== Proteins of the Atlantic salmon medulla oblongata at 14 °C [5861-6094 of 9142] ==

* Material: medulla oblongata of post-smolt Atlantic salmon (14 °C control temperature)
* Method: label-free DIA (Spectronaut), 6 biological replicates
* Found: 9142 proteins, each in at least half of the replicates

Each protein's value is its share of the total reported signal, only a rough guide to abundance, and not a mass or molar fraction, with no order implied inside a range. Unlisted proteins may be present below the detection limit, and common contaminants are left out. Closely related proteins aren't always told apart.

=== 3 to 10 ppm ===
acad11 (Acyl-CoA dehydrogenase family member 11 isoform X1); AGAL (Alpha-galactosidase); arhgap5 (Rho GTPase-activating protein 5); c2cd2l (C2 domain-containing protein 2-like isoform X1); ccny (Cyclin-Y isoform X1); cdh4 (Cadherin-4 isoform X1); cercam (Probable inactive glycosyltransferase 25 family member 3); chid1 (Chitinase domain containing 1-like); ciapin1-A (Anamorsin-A); cisd1 (CDGSH iron-sulfur domain-containing protein 1); COMD3 (COMM domain-containing protein 3); cssa25h2orf76 (UPF0538 protein C2orf76 homolog); CWC15 (CWC15 homolog); DNJB1 (DnaJ homolog subfamily B member 1); dpp7 (Dipeptidyl peptidase 2); enpp5 (Ectonucleotide pyrophosphatase/phosphodiesterase family member 5 isoform X1); epha7 (receptor protein-tyrosine kinase); fuk (L-fucose kinase); GGPPS (Geranylgeranyl pyrophosphate synthetase); grwd1 (Glutamate-rich WD repeat-containing protein 1); H1B (Heterochromatin protein 1-binding protein 3-like).
hdac6 (Histone deacetylase 6); impdh2 (Inosine-5'-monophosphate dehydrogenase); ints9 (Integrator complex subunit 9); kiaa1217 (Sickle tail protein homolog isoform X1); LOC100136491 (Somatolactin); LOC100380629 (AP-1 complex subunit gamma); LOC100380699 (Pre-mRNA-processing-splicing factor 8); LOC106561057 (Pleckstrin homology domain-containing family A member 7-like isoform X1); LOC106561979 (Uncharacterized protein KIAA0754); LOC106562245 (Carboxypeptidase); LOC106563168 (Crk-like protein); LOC106563227 (WD repeat-containing protein 5); LOC106564013 (Eukaryotic translation initiation factor 3 subunit B); LOC106564143 (Ankyrin repeat and LEM domain-containing protein 2-like); LOC106564265 (DnaJ homolog subfamily B member 1-like); LOC106564496 (Cysteine protease); LOC106564498 (AP-1 complex subunit mu-2-like); LOC106564536 (RNA-binding protein Luc7-like 2); LOC106565202 (Syntaxin-18); LOC106565324 (Guanine nucleotide exchange factor VAV2-like isoform X1); LOC106565746 (PRA1 family protein).
LOC106565814 (6-phosphofructo-2-kinase/fructose-2, 6-bisphosphatase 4-like isoform X2); LOC106566219 (Complement C1q-like protein 2); LOC106566349 (FYVE, RhoGEF and PH domain-containing protein 1-like); LOC106566435 (Brefeldin A-inhibited guanine nucleotide-exchange protein 2-like); LOC106566906 (Protein-glutamine gamma-glutamyltransferase 2-like); LOC106566979 (Copine-9-like isoform X1); LOC106566993 (Differentially expressed in FDCP 6 homolog); LOC106567076 (Phosphatidylinositol 5-phosphate 4-kinase type-2 gamma); LOC106567148 (Basement membrane-specific heparan sulfate proteoglycan core protein-like isoform X1); LOC106567149 (78 kDa glucose-regulated protein); LOC106567201 (Tyrosine-protein phosphatase non-receptor type); LOC106567287 (Metabotropic glutamate receptor 4-like); LOC106567403 (Heat shock protein beta-1); LOC106567546 (CXADR-like membrane protein isoform X1); LOC106567676 (Nuclear pore complex protein Nup88-like); LOC106567767 (Non-POU domain-containing octamer-binding protein-like isoform X1); LOC106568002 (Arginine--tRNA ligase, cytoplasmic); LOC106568134 (Dematin-like isoform X1); LOC106568618 (Poly(U)-binding-splicing factor PUF60-like); LOC106568891 (Uncharacterized protein isoform X1); LOC106569167 (Solute carrier family 22 member 23-like).
LOC106569249 (XK-related protein); LOC106569365 (Complement C3-like isoform X1); LOC106569552 (Cold-inducible RNA-binding protein B-like isoform X1); LOC106570632 (CLIP-associating protein 1-like); LOC106571427 (PH and SEC7 domain-containing protein 3-like isoform X1); LOC106571475 (Centrosomal protein of 170 kDa protein B-like isoform X1); LOC106571850 (Dedicator of cytokinesis protein 3-like); LOC106572548 (Membrane-associated guanylate kinase, WW and PDZ domain-containing protein 3-like isoform X1); LOC106572946 (IQ motif and SEC7 domain-containing protein 2-like); LOC106573246 (Laminin subunit beta-1-like); LOC106573851 (Non-homologous end-joining factor 1-like isoform X1); LOC106574144 (Mitofusin-1-like); LOC106574216 (Lipoma-preferred partner homolog); LOC106574363 (Ras-associated and pleckstrin homology domains-containing protein 1-like); LOC106574714 (non-specific serine/threonine protein kinase); LOC106574862 (Synapse-associated protein 1-like isoform X2); LOC106575249 (Cytoplasmic protein); LOC106575386 (SH2 domain-containing adapter protein F-like isoform X1); LOC106575945 (Tudor domain-containing protein 3); LOC106576015 (Adenylyltransferase and sulfurtransferase MOCS3); LOC106576154 (Signal peptide, CUB and EGF-like domain-containing protein 1 isoform X1).
LOC106576190 (Splicing factor 45); LOC106576205 (Filamin-C-like); LOC106576244 (mitogen-activated protein kinase); LOC106577229 (Catechol O-methyltransferase domain-containing protein 1-like); LOC106577688 (Fragile X mental retardation syndrome-related protein 1-like isoform X1); LOC106577698 (Neuroligin-1-like); LOC106577754 (Annexin A7-like); LOC106578649 (HEAT repeat-containing protein 5B-like); LOC106578868 (Cerebellar degeneration-related protein 2-like); LOC106579624 (Importin-4-like isoform X1); LOC106580016 (Probable assembly chaperone of rpl4 isoform X1); LOC106580283 (BSD domain-containing protein 1-like); LOC106580325 (Interleukin enhancer-binding factor 2 homolog); LOC106580344 (U4/U6.U5 tri-snRNP-associated protein 2-like); LOC106580442 (Ras association domain-containing protein 2-like isoform X1); LOC106580679 (Lamin-A-like); LOC106580885 (Delta and Notch-like epidermal growth factor-related receptor); LOC106581302 (Chloride channel protein 2-like); LOC106581973 (DCN1-like protein); LOC106582091 (Radixin isoform X1); LOC106582526 (Fibronectin).
LOC106582707 (Metabotropic glutamate receptor 4-like isoform X1); LOC106582748 (Importin-9-like); LOC106583882 (26S proteasome non-ATPase regulatory subunit 11-like isoform X1); LOC106584162 (Epoxide hydrolase 4-like); LOC106584221 (CTP synthase); LOC106584286 (Enoyl-CoA hydratase domain-containing protein 2, mitochondrial-like isoform X1); LOC106584355 (vesicle-fusing ATPase); LOC106584819 (Atlastin-2-like isoform X1); LOC106585049 (Septin-2-like); LOC106585399 (Lipocalin-like); LOC106585699 (Alpha-1-antitrypsin-like); LOC106586165 (Pre-mRNA-processing factor 40 homolog A-like isoform X1); LOC106586394 (Signal transducing adapter molecule 2-like); LOC106586434 (Low-density lipoprotein receptor-related protein 1B-like isoform X1); LOC106586831 (Diacylglycerol kinase); LOC106587340 (SAFB-like transcription modulator isoform X1); LOC106587927 (Immunoglobulin superfamily containing leucine-rich repeat protein 2-like); LOC106587985 (NAD(P)H dehydrogenase [quinone] 1-like); LOC106588463 (NADH dehydrogenase [ubiquinone] iron-sulfur protein 5); LOC106588554 (Death-associated protein kinase 2-like); LOC106588576 (Septin).
LOC106589788 (Dystonin-like); LOC106589933 (Calcineurin subunit B type 1-like); LOC106590300 (ATP-dependent zinc metalloprotease YME1L1-like isoform X1); LOC106591090 (Neurobeachin-like); LOC106592296 (Latrophilin-3-like); LOC106593883 (Extracellular matrix protein 1-like); LOC106593938 (Glycine-rich cell wall structural protein 1.0-like isoform X1); LOC106593974 (Sodium/calcium exchanger 3-like); LOC106594038 (non-specific serine/threonine protein kinase); LOC106594566 (Nucleoporin SEH1 isoform X1); LOC106594734 (FYVE, RhoGEF and PH domain-containing protein 1-like); LOC106595628 (serine/threonine-protein phosphatase 6 regulatory ankyrin repeat subunit A-like); LOC106595912 (RAD50-interacting protein 1-like); LOC106596215 (DNA-directed RNA polymerase subunit); LOC106596746 (Ankyrin repeat domain-containing protein 34A-like); LOC106598827 (Receptor-interacting serine/threonine-protein kinase 2-like isoform X1); LOC106598932 (Gelsolin-like); LOC106599254 (Rho GTPase-activating protein 21-like isoform X1); LOC106599664 (Laminin subunit alpha-3-like isoform X1); LOC106599718 (Cell division cycle 5-like protein); LOC106600228 (GTP-binding protein REM 2-like).
LOC106600633 (Ras-related protein Rab-28 isoform X2); LOC106601086 (E3 ubiquitin-protein ligase); LOC106601115 (Pinin); LOC106601330 (Protein Hook homolog 2-like isoform X1); LOC106603350 (39S ribosomal protein L48, mitochondrial-like isoform X2); LOC106603355 (AFG1 like ATPase a isoform X1); LOC106603561 (Non-histone chromosomal protein HMG-14-like); LOC106603776 (Ribosomal protein S6 kinase); LOC106603975 (Beta-glucuronidase-like); LOC106604513 (H/ACA ribonucleoprotein complex subunit); LOC106605061 (Plectin-like); LOC106605968 (Maestro heat-like repeat-containing protein family member 1); LOC106605985 (E3 ubiquitin-protein ligase TRIM39-like isoform X1); LOC106606200 (COP9 signalosome complex subunit 1-like isoform X1); LOC106606529 (Far upstream element-binding protein 2-like isoform X3); LOC106606674 (Neuronal pentraxin-2-like); LOC106607500 (WAS/WASL-interacting protein family member 2-like); LOC106607896 (WD repeat-containing protein 26-like isoform X1); LOC106608119 (Heterogeneous nuclear ribonucleoprotein U-like); LOC106608398 (Eukaryotic translation initiation factor 4E type 2-like); LOC106608472 (Testican-2-like isoform X1).
LOC106609217 (Diacylglycerol kinase); LOC106609517 (Sodium-coupled neutral amino acid transporter 2-like isoform X1); LOC106609565 (Ankyrin repeat and sterile alpha motif domain-containing protein 1B-like); LOC106609766 (ATP synthase mitochondrial F1 complex assembly factor 2-like isoform X1); LOC106610620 (RNA transcription, translation and transport factor protein); LOC106610723 (Disintegrin and metalloproteinase domain-containing protein 17-like isoform X1); LOC106611523 (Chloride intracellular channel protein); LOC106611868 (poly(A)-specific ribonuclease); LOC106612067 (MORC family CW-type zinc finger protein 3-like isoform X1); LOC106612565 (39S ribosomal protein L44, mitochondrial-like); LOC106612700 (Phospholipase D3-like); LOC106612881 (non-specific serine/threonine protein kinase); LOC106613116 (Cell division cycle and apoptosis regulator protein 1-like isoform X1); LOC106613901 (Epidermal growth factor receptor substrate 15-like isoform X1); LSM4 (U6 snRNA-associated Sm-like protein LSm4); MDA5 (RNA helicase); MK03 (Mitogen-activated protein kinase); mlf2 (Myeloid leukemia factor 2 isoform X1); mrpl22 (39S ribosomal protein L22, mitochondrial); mtif3 (Translation initiation factor IF-3, mitochondrial); nek9 (Serine/threonine-protein kinase Nek9).
ngly1 (Peptide-N(4)-(N-acetyl-beta-glucosaminyl)asparagine amidase); NOL5 (Nucleolar protein 5); NPC2 (NPC intracellular cholesterol transporter 2); npm (Nucleophosmin); nubpl (Iron-sulfur protein NUBPL isoform X1); pan3 (PAN2-PAN3 deadenylation complex subunit PAN3); parp10 (Poly [ADP-ribose] polymerase); pcdh9 (Protocadherin-9); pfas (phosphoribosylformylglycinamidine synthase); PFD1 (Prefoldin subunit 1); PIR (Pirin); polb (DNA polymerase); ppp1r11 (E3 ubiquitin-protein ligase PPP1R11); ppp1r21 (Protein phosphatase 1 regulatory subunit 21); proc (Vitamin K-dependent protein C); prpf6 (Pre-mRNA-processing factor 6); psd2 (PH and SEC7 domain-containing protein 2 isoform X1); RAYL (GTP-binding protein RAY-like); RM01 (39S ribosomal protein L1, mitochondrial); rnmt (mRNA cap guanine-N7 methyltransferase); RPB3 (DNA-directed RNA polymerase II subunit RPB3).
rpl32 (60S ribosomal protein L32); rpl6 (60S ribosomal protein L6); SAT2 (Diamine N-acetyltransferase 2); sept7 (Septin); shc3 (SHC-transforming protein 3 isoform X1); snta1 (Alpha-1-syntrophin); spata18 (Mitochondria-eating protein); SPF30 (Survival of motor neuron-related-splicing factor 30); srek1 (Splicing regulatory glutamine/lysine-rich protein 1 isoform X1); srgap3 (SLIT-ROBO Rho GTPase-activating protein 3 isoform X1); ssh1 (protein-serine/threonine phosphatase); STX7 (Syntaxin-7); tatdn1 (Deoxyribonuclease TATDN1 isoform X1); TCPG (T-complex protein 1 subunit gamma); TGM2 (Protein-glutamine gamma-glutamyltransferase 2); TIM14 (Mitochondrial import inner membrane translocase subunit TIM14); TPPC5 (Trafficking protein particle complex subunit 5); trappc9 (Trafficking protein particle complex subunit 9 isoform X1); UB2R1 (Ubiquitin-conjugating enzyme E2 R1); ube4a (Ubiquitin conjugation factor E4 A); ube4b (Ubiquitin conjugation factor E4 B isoform X1).
urm1 (Ubiquitin-related modifier 1); vipas39 (Spermatogenesis-defective protein 39 homolog); wwp1 (E3 ubiquitin-protein ligase).